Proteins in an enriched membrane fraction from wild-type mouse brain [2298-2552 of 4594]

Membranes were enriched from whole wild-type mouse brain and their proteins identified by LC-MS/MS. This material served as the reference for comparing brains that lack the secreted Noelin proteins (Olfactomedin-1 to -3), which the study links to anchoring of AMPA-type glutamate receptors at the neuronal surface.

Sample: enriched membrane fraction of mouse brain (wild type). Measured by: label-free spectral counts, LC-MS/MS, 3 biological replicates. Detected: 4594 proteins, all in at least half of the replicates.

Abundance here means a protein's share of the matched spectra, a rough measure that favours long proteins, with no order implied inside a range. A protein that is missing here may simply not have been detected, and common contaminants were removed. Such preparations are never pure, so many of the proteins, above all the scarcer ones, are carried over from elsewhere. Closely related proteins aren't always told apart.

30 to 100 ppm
Abca3: known location: endosome and multivesicular body membrane; Abcb10: known location: mitochondrion; Abcb6: known location: cell membrane and mitochondrion; Abcg1: known location: endoplasmic reticulum and Golgi; ABHD17B: known location: cell membrane and recycling endosome membrane; Adam10: known location: cell membrane and Golgi; Adcy6: known location: cell membrane and cell projection; Afg1l: known location: mitochondrion; Ak2: known location: mitochondrion; Akr7a2: known location: mitochondrion and Golgi; Alg11: known location: endoplasmic reticulum; Als2; Amfr: known location: endoplasmic reticulum; Amigo1: known location: cell membrane and perikaryon; Ankrd63.
Ano3: known location: cell membrane; Aplp2: known location: cell membrane and nucleus; Arfgap2: known location: cytoplasm and Golgi; Arl15; Arl3: known location: Golgi and cytoplasm; Asphd2: known location: membrane; Atp6v0a2: known location: cell membrane and endosome membrane; Atxn2: known location: cytoplasm; Bckdhb: known location: mitochondrion; Bri3bp: known location: mitochondrion; C1qc: known location: secreted and cell surface; C1QL3: known location: secreted; C1qtnf4: known location: secreted; Ca8; Cbr4: known location: mitochondrion.
Cc2d1a: known location: cytoplasm and nucleus; Ccdc92: known location: cytoplasm and cytoskeleton; Cd9: known location: cell membrane and membrane; CDH6: known location: cell membrane; Cers2: known location: endoplasmic reticulum; Cers6: known location: endoplasmic reticulum; Cldnd1: known location: cell junction and tight junction; Clpp: known location: mitochondrion; Cltb: known location: cytoplasmic vesicle membrane and membrane; CNN3; Cnst: known location: cell membrane and Golgi; Coasy: known location: cytoplasm and mitochondrion; Copb1: known location: cytoplasm and Golgi; Coq6: known location: mitochondrion and Golgi; Coro2a.
Cox15: known location: mitochondrion; Cox7a2: known location: mitochondrion; Crip2; Crkl; Csmd1: known location: membrane; Cxadr: known location: cell membrane and basolateral cell membrane; Cyria: known location: membrane; Cyth2: known location: cell membrane and cytoplasm; Dag1: known location: secreted and extracellular space; Dcun1d3: known location: cell membrane and cytoplasm; Dhcr7: known location: endoplasmic reticulum; Diaph2; Diras1: known location: cell membrane; Dtymk; Dusp3: known location: nucleus and cytoplasm.
DYNLL1: known location: cytoplasm and cytoskeleton; Dzank1: known location: cytoplasm and cytoskeleton; Ech1: known location: mitochondrion and peroxisome; Ecsit: known location: cytoplasm and nucleus; Edc4: known location: cytoplasm and p-body; Efnb3: known location: membrane; Elob: known location: nucleus; Elp3: known location: cytoplasm and nucleus; Emc7: known location: endoplasmic reticulum; ERLIN1: known location: endoplasmic reticulum; Exoc6: known location: cytoplasm and perinuclear region; Extl2: known location: endoplasmic reticulum; Fabp7: known location: cytoplasm; Fahd1: known location: mitochondrion and cytoplasm; Faim2: known location: cell membrane and membrane raft.
Fam177a1; Fam210a: known location: membrane and mitochondrion; Fam234a: known location: membrane; Fam98b: known location: nucleus and cytoplasm; Fbxl20: known location: cytoplasm; Fgf12: known location: nucleus; Fut8: known location: Golgi; Gabrb3: known location: postsynaptic cell membrane and cell membrane; Gak: known location: cytoplasm and perinuclear region; Gatd1: known location: secreted and early endosome; Gba1: known location: lysosome; Get4: known location: cytoplasm and cytosol; Ghitm: known location: mitochondrion; Glrb: known location: postsynaptic cell membrane and cell membrane; Glrx3: known location: cytoplasm and cytosol.
Gmps: known location: cytoplasm and cytosol; Gnpda1: known location: cytoplasm; Gosr2: known location: Golgi and endoplasmic reticulum; Gss; Gsto1: known location: cytoplasm and cytosol; Guk1: known location: photoreceptor inner segment and cytoplasm; H4c2: known location: nucleus and chromosome; Habp4: known location: nucleus and cytoplasm; Hcn3: known location: cell membrane; Hexa: known location: lysosome; Hint2: known location: mitochondrion; Hnrnpab: known location: nucleus and cytoplasm; HOOK3: known location: cytoplasm and cytoskeleton; Hprt1: known location: cytoplasm; Hs2st1: known location: Golgi.
Htra2: known location: mitochondrion; Iba57: known location: mitochondrion; Impact: known location: cytoplasm; Iqgap2; Itga3: known location: cell membrane and cell projection; Itga6: known location: cell membrane; Jak1: known location: endomembrane system; Jcad: known location: cell junction and adherens junction; KCNH1: known location: cell membrane and nucleus; Kcnj16: known location: membrane and basolateral cell membrane; Kifap3; Lamp1: known location: lysosome and endosome membrane; Lamp2: known location: lysosome and endosome membrane; Lclat1: known location: endoplasmic reticulum; Lman2l: known location: endoplasmic reticulum and Golgi.
Lrfn2: known location: membrane and synapse; Lrfn4: known location: membrane; Lrrtm2: known location: cell membrane and postsynaptic cell membrane; Mal2: known location: cell membrane and apical cell membrane; Map6d1: known location: Golgi and cytoplasm; Map7d2: known location: cytoplasm and cytoskeleton; MAT2A; Mctp1: known location: cytoplasmic vesicle and secretory vesicle; Mdga1: known location: cell membrane; Megf8: known location: membrane; Mesd: known location: endoplasmic reticulum; Mfsd4a: known location: membrane; Mfsd6: known location: membrane; Miga1: known location: mitochondrion; Mmaa: known location: mitochondrion and cytoplasm.
Mmab: known location: mitochondrion; Mpi: known location: cytoplasm; Mrpl15: known location: mitochondrion; Mrpl39: known location: mitochondrion; Mrrf: known location: mitochondrion; Mtss2: known location: cytoplasm and cell projection; Myorg: known location: nucleus and endoplasmic reticulum; Naga: known location: lysosome; Ndufb3: known location: mitochondrion; Nhsl2; Nit1: known location: mitochondrion and cytoplasm; Nlgn1: known location: cell membrane and postsynaptic density; Nmral1: known location: cytoplasm and perinuclear region; Npc1: known location: late endosome membrane and lysosome; Nrbp2: known location: cytoplasm.
Ntng2: known location: cell membrane; NUMB: known location: cell membrane and endosome membrane; Pak3: known location: cytoplasm; Panx2: known location: cell membrane and Golgi; Pbxip1: known location: cytoplasm and cytoskeleton; Pcdh19: known location: cell membrane; Pcm1: known location: cytoplasm and cytoskeleton; Pde8a; Pepd; Pex6: known location: cytoplasm and cytosol; Phldb1; Pisd: known location: mitochondrion and cytoplasm; Plppr2: known location: membrane; Pnkd: known location: cell membrane and mitochondrion; Pnp: known location: cytoplasm.
Ppm1e: known location: nucleus and cytoplasm; Ppm1f; Ppp6r2: known location: cytoplasm; Prph: known location: cytoplasm and cytoskeleton; Prrc2c: known location: cytoplasm and stress granule; Prxl2b: known location: cytoplasm and cytosol; Psme1; Ptcd3: known location: mitochondrion; Ptk2: known location: cell junction and focal adhesion; Ptk7: known location: membrane and cell junction; Ptp4a1: known location: cell membrane and early endosome; Ptrh2: known location: mitochondrion; Q9CYS6 (Uncharacterized protein C2orf72 homolog); Qars1: known location: cytoplasm and cytosol; Rab33b: known location: Golgi and preautophagosomal structure membrane.
Rab9b: known location: cell membrane and cytoplasmic vesicle; Rabl6: known location: nucleus and cytoplasm; Ralb: known location: cell membrane and midbody; Rcn1: known location: endoplasmic reticulum; Rgs12: known location: nucleus and cytoplasm; Rmnd1: known location: mitochondrion; Rnf214; RPL11: known location: nucleus and nucleolus; Rpl21: known location: cytoplasm and cytosol; RPL27: known location: cytoplasm and cytosol; Rpl34: known location: cytoplasm and cytosol; Rpl35: known location: cytoplasm; Rpl35a: known location: cytoplasm; RPL36A: known location: cytoplasm; Rplp2.
RPS15: known location: cytoplasm; RPS24: known location: cytoplasm and nucleus; Rraga: known location: cytoplasm and nucleus; Rragc: known location: cytoplasm and nucleus; Rundc3a; Scn4b: known location: cell membrane; Sdf2: known location: secreted; Sdhc: known location: mitochondrion; Sec11a: known location: endoplasmic reticulum; Selenoi: known location: endoplasmic reticulum; Sema4b: known location: membrane; Serpini1: known location: secreted and cytoplasmic vesicle; Sgsm1: known location: Golgi and cytoplasm; Slc22a4: known location: apical cell membrane and mitochondrion; Slc25a15: known location: mitochondrion.
Slc25a19: known location: mitochondrion; Slc25a40: known location: mitochondrion; Slc33a1: known location: endoplasmic reticulum; Slc39a7: known location: endoplasmic reticulum and Golgi; Slc7a11: known location: cell membrane and cell projection; Slitrk5: known location: membrane; Smap1: known location: cell membrane; Snx13: known location: early endosome membrane; Snx4: known location: early endosome and early endosome membrane; Snx6: known location: early endosome membrane and cytoplasmic vesicle; Sorcs3: known location: cell membrane and synaptic cell membrane; Spire1: known location: cytoplasm and cytoskeleton; Srp54: known location: nucleus and cytoplasm; Srr; ST8SIA3: known location: Golgi.
Stam: known location: cytoplasm and early endosome membrane; Stx4: known location: cell membrane and cell projection; Stx5: known location: endoplasmic reticulum and Golgi; Suclg2: known location: mitochondrion; Taco1: known location: mitochondrion; Tbcb: known location: cytoplasm and cytoskeleton; Tbk1: known location: cytoplasm; Timm22: known location: mitochondrion; Tmem106b: known location: late endosome membrane and lysosome; Tmem266: known location: cell projection and dendrite; Tmx1: known location: endoplasmic reticulum and mitochondrion; Tom1: known location: cytoplasm and endosome membrane; Trappc1: known location: Golgi and endoplasmic reticulum; Trappc11: known location: Golgi; Trappc14: known location: cytoplasm and cytoskeleton.
Tsg101: known location: cytoplasm and early endosome membrane; Tsn: known location: cytoplasm and nucleus; Tubgcp3: known location: cytoplasm and cytoskeleton; Txnrd1: known location: cytoplasm; Ubl4a: known location: cytoplasm and cytosol; Vamp4: known location: Golgi; Vipas39: known location: cytoplasm and cytoplasmic vesicle; Vmp1: known location: endoplasmic reticulum and cell membrane; Vps26a: known location: cytoplasm and endosome membrane; Vwa5a; Wnk1: known location: cytoplasm and nucleus; Wwox: known location: cytoplasm and nucleus; Xpo7: known location: cytoplasm and nucleus; Yars2: known location: mitochondrion; Zc3h15: known location: cytoplasm and nucleus.